== ASB6 (Ankyrin repeat and SOCS box protein 6) in Homo sapiens ==

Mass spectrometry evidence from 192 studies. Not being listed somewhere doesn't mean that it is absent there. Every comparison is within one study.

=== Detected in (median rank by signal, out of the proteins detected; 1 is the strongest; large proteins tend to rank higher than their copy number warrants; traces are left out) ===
- melanoma cells: rank 660 of 7400 (1 study)
- pelvis: rank 970 of 5400 (1 study)
- Flp-In 293 cells: rank 1200 of 7700 (1 study)
- vertebra: rank 1000 of 5700 (1 study)
- skull bone marrow: rank 950 of 4300 (1 study)
- ovarian tumor: rank 1400 of 8900 (1 study)
- skull: rank 1100 of 5100 (1 study)
- pelvis bone marrow: rank 1200 of 5500 (1 study)
- lung tumor: rank 1500 of 6800 (2 studies, 1200 to 1700)
- intermediate monocytes: rank 1300 of 4100 (1 study)
- vertebra bone marrow: rank 1700 of 5400 (1 study)
- KM12C cells: rank 1900 of 6800 (1 study)
- SK-MEL-2 cells: rank 1900 of 6600 (1 study)
- skeletal muscle fibers: rank 1300 of 3200 (1 study)
- left ventricle: rank 2000 of 6700 (2 studies, 1600 to 2400)
- KM12SM cells: rank 2000 of 6700 (1 study)
- HEK293 Flp-In cells: rank 2400 of 8400 (1 study)
- Ramos cells: rank 2400 of 6800 (1 study)
- LNCaP cells: rank 2600 of 7700 (2 studies, 1500 to 3700)
- LPS141 cells: rank 2500 of 6600 (1 study)
- 1321N1 cells: rank 3200 of 11000 (1 study)
- colorectal tumor: rank 2800 of 8000 (2 studies, 1800 to 3800)
- intestinal organoid monolayers (Homo sapiens with microbial community): rank 2600 of 6300 (1 study)
- SW480 cells: rank 3000 of 7400 (6 studies, 1800 to 5400)
- RKO cells: rank 3100 of 7000 (3 studies, 2000 to 3100)
- SW620 cells: rank 3100 of 6800 (1 study)
- coronary artery endothelial cells: rank 2600 of 4800 (1 study)
- cholangiocytes: rank 3300 of 7500 (1 study)
- pancreas: rank 3000 of 6200 (1 study)
- cerebral organoids: rank 3100 of 6100 (1 study)
- HEK293 cells: rank 3400 of 7100 (20 studies, middle half 2900 to 4200)
- T-REx-293 cells: rank 3800 of 8900 (1 study)
- MFM223 and MDA-MB-231 cells: rank 3400 of 6900 (1 study)
- A375 cells: rank 3500 of 7400 (6 studies, 1700 to 4300)
- lung: rank 3800 of 8300 (2 studies, 1300 to 6300)
- BE(2)-C cells: rank 3100 of 5400 (2 studies, 2300 to 3900)
- DU145 cells: rank 3300 of 6200 (2 studies, 3000 to 3600)
- Flp-In T-REx 293 cells: rank 3900 of 8300 (1 study)
- LM2 cells: rank 3700 of 7400 (1 study)
- EBC-1 cells: rank 3600 of 7100 (1 study)
- HFFF-TERT fibroblasts (Homo sapiens with human cytomegalovirus): rank 3700 of 7300 (1 study)
- MAST109 cells: rank 4000 of 8700 (1 study)
- QBI-293 cells: rank 3600 of 7000 (1 study)
- aortic smooth muscle cells: rank 3200 of 5300 (1 study)
- LM3 cells: rank 3200 of 5300 (1 study)
- A549 cells: rank 3900 of 7700 (2 studies, 3000 to 4700)
- NCI-H660 cells: rank 4300 of 9500 (1 study)
- IMR-90 cells: rank 3800 of 7500 (1 study)
- LS174T cells: rank 3500 of 6000 (1 study)
- SK-MEL-28 cells: rank 4700 of 11000 (1 study)
- glioblastoma: rank 4100 of 8300 (2 studies, 3500 to 4700)
- A673 cells: rank 3600 of 6300 (1 study)
- lymphoma cell lines: rank 4400 of 9100 (1 study)
- MIA PaCa-2 cells: rank 3800 of 6800 (3 studies, 2000 to 6000)
- urothelial cells (Homo sapiens with BK polyomavirus): rank 4000 of 7500 (1 study)
- K562 cells: rank 3900 of 7100 (5 studies, 2300 to 5100)
- HCT116 cells: rank 3900 of 7000 (10 studies, middle half 3600 to 4500)
- MCF7 cells: rank 4200 of 8000 (5 studies, 3000 to 5400)
- Mast97 cells: rank 4400 of 8700 (1 study)
- colon cancer cells: rank 3700 of 6100 (1 study)
- U-87 MG cells: rank 4200 of 7900 (2 studies, 4200 to 4300)
- cultured cancer cells: rank 4300 of 8300 (1 study)
- skin organoid epidermis: rank 4000 of 7100 (1 study)
- MCF7 and T47D cells: rank 4100 of 7400 (1 study)
- HEK293T cells: rank 4100 of 7200 (16 studies, middle half 3300 to 4400)
- cerebral cortex: rank 3500 of 5500 (1 study)
- T47D cells: rank 3800 of 6400 (2 studies, 3100 to 4500)
- urothelial cells: rank 4200 of 7500 (1 study)
- PC-3 cells: rank 4100 of 7200 (4 studies, 1600 to 4300)
- HAP1 cells: rank 4400 of 8100 (4 studies, 2100 to 4800)
- MDA-MB-468 cells: rank 5100 of 11000 (1 study)
- MDA-MB-231 cells: rank 4800 of 9300 (5 studies, 1200 to 6200)
- Hs 578T cells: rank 3700 of 5500 (1 study)
- D283 Med cells: rank 4900 of 9600 (1 study)
- KCNR cells: rank 4700 of 8700 (1 study)
- HL-60 cells: rank 3800 of 5600 (2 studies, 3600 to 4000)
- SH-SY5Y cells: rank 4800 of 8700 (5 studies, 3900 to 6500)
- umbilical vein endothelial cells: rank 4100 of 6500 (1 study)
- HMC3 cells: rank 4700 of 8100 (2 studies, 4100 to 5200)
- placenta barrier model: rank 4300 of 7000 (1 study)
- tumor pericytes: rank 3900 of 5600 (1 study)
- BT-549 cells: rank 4400 of 7000 (3 studies, 2700 to 5200)
- renal proximal tubular epithelial cells (Homo sapiens with BK polyomavirus): rank 4600 of 7500 (1 study)
- HT-29 cells: rank 4600 of 7500 (1 study)
- Jurkat cells: rank 4800 of 8100 (4 studies, 4100 to 5600)
- leukemic stem/progenitor cells: rank 4700 of 7800 (1 study)
- BLM cells: rank 4700 of 7700 (1 study)
- HT-1080 cells: rank 4900 of 8500 (2 studies, 4400 to 5500)
- NCI-H2030 cells: rank 4200 of 6200 (1 study)
- CD8+ CAR-T cells: rank 4300 of 6400 (1 study)
- SK-MEL-147 cells: rank 4800 of 8000 (1 study)
- glioma stem cells: rank 4600 of 7000 (1 study)
- K029A cells: rank 4400 of 6600 (1 study)
- PANC-1 cells: rank 5000 of 8500 (2 studies, 4300 to 5700)
- OECM-1 cells: rank 4500 of 6700 (1 study)
- MEG-01 cells: rank 4700 of 7400 (1 study)
- renal proximal tubular epithelial cells: rank 4800 of 7500 (1 study)
- GAMG cells: rank 4800 of 7400 (1 study)
- mobilized peripheral blood CD34+ cells: rank 5100 of 8300 (1 study)
- HaCaT cells: rank 5100 of 8400 (1 study)
- Huh7 cells: rank 5600 of 9800 (3 studies, 4600 to 6800)
- foreskin fibroblasts: rank 4900 of 7200 (1 study)
- WM239A cells: rank 5000 of 7200 (1 study)
- prostate cancer cells: rank 5800 of 9600 (1 study)
- JJN-3 cells: rank 5600 of 8400 (1 study)
- trophectoderm-like cells: rank 5600 of 8600 (1 study)
- NCI-H1975 cells: rank 5400 of 7900 (1 study)
- U2OS cells: rank 5700 of 8700 (3 studies, 4200 to 6000)
- NALM-6 cells: rank 5600 of 8100 (1 study)
- LS180 cells: rank 6500 of 11000 (1 study)
- kidney tubular epithelial cells: rank 6000 of 9200 (1 study)
- iPSC-derived dopaminergic neurons: rank 6000 of 8800 (1 study)

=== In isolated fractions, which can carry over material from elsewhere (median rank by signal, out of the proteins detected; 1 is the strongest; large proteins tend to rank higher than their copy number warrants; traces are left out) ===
- P493-6 cells, membranes: rank 590 of 2700 (1 study)
- HEK293 cells, cytosol: rank 1000 of 3500 (1 study)

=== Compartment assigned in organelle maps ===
- cytosol: Flp-In 293 cells, HEK293 cells
- endoplasmic reticulum (UniProt gives cytoplasm): SGBS adipocytes

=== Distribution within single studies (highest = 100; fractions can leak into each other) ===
- BT-549 cells 100, LCC2 cells 81, HCC1954 cells 80, HCC1937 cells 79, down to HCC70 cells 48
- RKO cells 100, HT-29 cells 39, induced pluripotent stem cells 21
- SK-MEL-1 cells 100, SK-MEL-3 cells 95, SH-4 cells 67, G-361 cells 49, down to RPMI-7951 cells 13
- HEK293T cells 100, SK-N-AS cells 95, Jurkat cells 39, CAL-33 cells 37
- adipocytes 100, white adipose tissue 69, stromal vascular fraction 7
- HCT116 cells 100, HEK293T cells 93, U2OS cells 51, RPE1 cells 50

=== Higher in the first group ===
- human A375 melanoma cells; auranofin vs untreated control: 2.4x (n=3)
- human A375 melanoma cells; gemcitabine (20 nM, 24 h) vs untreated: 1.7x (n=3)
- adrenal gland tissue from children; adrenocortical tumour vs normal adrenal tissue: 1.6x (n=32)
- cultured human cells; covalent PIN1 inhibitor CL41 vs DMSO: 1.4x (n=2)
- cultured human cells; covalent PIN1 inhibitor CL71 vs DMSO: 1.5x (n=2)
- cultured human cells; covalent PIN1 inhibitor CL74 vs DMSO: 1.3x (n=2)
- cultured human cells; FBL knockdown vs scrambled control, 48 h: 1.3x (n=3)
- cultured human cells; FBL knockdown vs scrambled control, 96 h: 1.3x (n=3)
- adipocytes differentiated in culture from stromal vascular fraction cells of human subcutaneous adipose tissue; rosiglitazone vs solvent control: 51x (n=7)
- pan-cytokeratin-positive keratinocytes laser-microdissected from FFPE skin biopsies of people; toxic epidermal necrolysis vs healthy skin: 2x (n=5)
- crude chromatin fraction of human HEK293 cells; heat shock vs control: 5.7x (n=3)
- crude chromatin fraction of human HEK293 cells; heat shock followed by recovery vs control: 4.8x (n=3)
- human HEK293 wild-type cells; hypoxia (1% O2, 1 week) vs normoxia (21% O2): 1.6x (n=3)
- human HEK293T cells; MLN4924 (2 µM, 24 h) vs DMSO: 1.6x (n=3)
- human HEK293T cells; MG132 vs DMSO in complete medium: 2.7x (n=4)
- human HT-1080 fibrosarcoma cells; elesclomol with CuCl2 vs vehicle (DMSO): 1.6x (n=3)
- preterm infant-derived intestinal epithelial organoid monolayers; live pathobiont cocktail (24 h) vs no treatment: quantified only in live pathobionts (n=3)
- human K029A melanoma cells; chronic BRAF-inhibitor resistant vs parental, both DMSO-treated: 2.5x (n=3)
- human MDA-MB-231 triple-negative breast cancer cells; cisplatin-resistant vs cisplatin-sensitive: 1.7x (n=3)
- in vitro differentiated human SGBS adipocytes; 10 µM TBBPA vs DMSO (8 days): 1.6x (n=4)
- in vitro differentiated human SGBS adipocytes; 10 µM TCBPA vs DMSO (8 days): 1.6x (n=4)
- human SH-SY5Y neuroblastoma cells; differentiated vs undifferentiated, wild type: 2.5x (n=3)
- human SK-N-BE2 neuroblastoma cells; VZV infection (48 h) vs uninfected: 1.9x (n=12)
- human SK-N-BE2 neuroblastoma cells expressing Cas9; MPP8 knockout vs non-targeting control: 1.7x (n=3)
- PMA-differentiated human THP-1 macrophages vs human THP-1 cells; PMA-differentiated M0 macrophages vs undifferentiated THP-1 monocytes: 5.4x (n=3)
- primary human umbilical vein endothelial cells (HUVEC); 1 mM glyoxal (48 h) vs untreated: 2.8x (n=4)
- primary human umbilical vein endothelial cells (HUVEC) cultured in vitro; 1 mM glyoxal (48 h) vs untreated: 1.7x (n=4)

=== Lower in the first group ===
- human 22Rv1 prostate cancer cells vs human RWPE-1 benign prostate epithelial cells; 22Rv1 prostate cancer cells vs benign RWPE-1 cells, both in MEM: 1.6x (n=3)
- FACS-sorted erythroid cells from in vitro differentiation of human CD34+ hematopoietic stem and progenitor cells; polychromatophilic stage vs late basophilic stage: 4.3x (n=4)
- human EW-3 Ewing sarcoma cells with doxycycline-inducible EWSR1-ERG shRNA; doxycycline-induced EWSR1-ERG knockdown vs untreated: 1.9x (n=3)
- human HEK293 Flp-In T-REx cells; ATP5MG-tFT expression vs no fusion protein: quantified only in no fusion (n=4)
- human HEK293 cells; BI03058451 (1 µM, 24 h) vs DMSO: 1.9x (n=3)
- human HEK293 cells; cycloheximide (100 µg/ml, 24 h) vs DMSO: 2x (n=3)
- human HEK293 cells; CC-885 (1 µM, 24 h) vs DMSO: 1.8x (n=3)
- human HEK cells with inducible His-tagged SPG7; doxycycline-induced SPG7 E409Q vs uninduced (DMSO): 1.7x (n=5)
- human HEK293T cells; chronic heat stress 39 °C for 1 day vs 37 °C, Hsp90α knockout: 1.6x (n=3)
- human HEK293T cells; chronic heat stress 39 °C for 1 day vs 37 °C, Hsp90β knockout: 1.5x (n=3)
- human HEK293T cells; DMAC1 knockout vs wild type: 1.6x (n=3)
- human HL-60 acute myeloid leukemia cells; venetoclax-azacitidine resistant subline vs parental: 2.2x (n=4)
- H9 human embryonic stem cells differentiating into induced neurons by NGN2 induction; day 4 vs day 0 of neuronal differentiation: 1.4x (n=2)
- H9 human embryonic stem cells differentiating into induced neurons by NGN2 induction; day 6 vs day 0 of neuronal differentiation: 1.5x (n=2)
- H9 human embryonic stem cells differentiating into induced neurons by NGN2 induction; day 10 vs day 0 of neuronal differentiation: 1.3x (n=2)
- human iPSC-derived cardiomyocytes; day 60 vs day 5 of maturation, wild type: 3.8x (n=3)
- human KOLF2.1J iPSCs differentiated into neurons in culture; day 7 of neuronal differentiation vs undifferentiated iPSCs: 2.5x (n=5)
- human KOLF2.1J iPSCs differentiated into neurons in culture; day 10 of neuronal differentiation vs undifferentiated iPSCs: 2.7x (n=5)
- human KOLF2.1J iPSCs differentiated into neurons in culture; day 14 of neuronal differentiation vs undifferentiated iPSCs: 3.4x (n=5)
- human KOLF2.1J iPSCs differentiated into neurons in culture; day 21 of neuronal differentiation vs undifferentiated iPSCs: 1.9x (n=5)
- human KOLF2.1J iPSCs differentiated into neurons in culture; day 28 of neuronal differentiation vs undifferentiated iPSCs: 2.6x (n=5)
- human K029A melanoma cells; pitavastatin (24 h) vs DMSO, in BRAF-inhibitor resistant cells: 1.7x (n=3)
- human LNCaP prostate cancer cells vs human RWPE-1 benign prostate epithelial cells; LNCaP prostate cancer cells vs benign RWPE-1 cells, both in MEM: 1.6x (n=3)
- human LNCaP cells; compound T (48 h) vs DMSO: 2.4x (n=3)
- human MM1.S multiple myeloma cells; dexamethasone plus spironolactone 10 µM vs solvent control: 1.7x (n=4)
- human MP41 uveal melanoma cells expressing Cas9 with a doxycycline-inducible CDS2 sgRNA; doxycycline-induced CDS2 knockout vs DMSO vehicle: 1.8x (n=3)
- human OMM2.5 uveal melanoma cells expressing Cas9 with a doxycycline-inducible CDS2 sgRNA; doxycycline-induced CDS2 knockout vs DMSO vehicle: 2x (n=3)
- human PANC-1 pancreatic cancer cells; RMC-7977 (168 h) vs DMSO: 1.6x (n=3)
- human PC3 prostate cancer cells vs human RWPE-1 benign prostate epithelial cells; PC3 prostate cancer cells vs benign RWPE-1 cells, both in MEM: 1.6x (n=3)
- human PC3 cells; compound T (48 h) vs DMSO: 1.5x (n=3)
- human RD-ES Ewing sarcoma cells with doxycycline-inducible EWSR1-FLI1 shRNA; doxycycline-induced EWSR1-FLI1 knockdown vs untreated: 1.6x (n=3)
- human ReNcell neural stem cells differentiated into neurons; day 3 vs day 0 of neuronal induction, 2D culture: 1.7x (n=2)
- human ReNcell neural stem cells differentiated into neurons; day 8 vs day 0 of neuronal induction, 2D culture: 1.4x (n=2)
- human ReNcell neural stem cells differentiated into neurons; day 3 vs day 0 of neuronal induction, 3D culture: 1.4x (n=2)
- human RKO colon carcinoma cells; vemurafenib-resistant vs vemurafenib-sensitive parental cells: 1.6x (n=7)
- human SW620 colorectal adenocarcinoma cells vs human SW480 colorectal adenocarcinoma cells; SW620 vs SW480 cells: 1.5x (n=3)
- PMA-differentiated human THP-1 macrophages; MVA infection (12 h) vs mock-infected (12 h): 1.6x (n=2)
- PMA-differentiated human THP-1 macrophages; MVA infection with cytosine arabinoside (12 h) vs mock-infected (12 h): 1.6x (n=2)
- tissue-engineered human veins; reconditioning with whole blood vs decellularized: 1.5x (n=15)

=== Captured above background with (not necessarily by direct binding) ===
- anti-FLAG/STREP affinity purifications from human HEK293T cells; FLAG-STREP-Elongin-C/MYC-Elongin-B pull-down vs FLAG-STREP empty vector pull-down: quantified only in Elongin-C bait (n=3)

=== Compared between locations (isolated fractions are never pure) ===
- Homo sapiens; RKO cells vs iPSCs: 4.8x higher (n=3)
- Homo sapiens; whole adipose tissue vs stromal vascular fraction: 9.7x higher (n=7)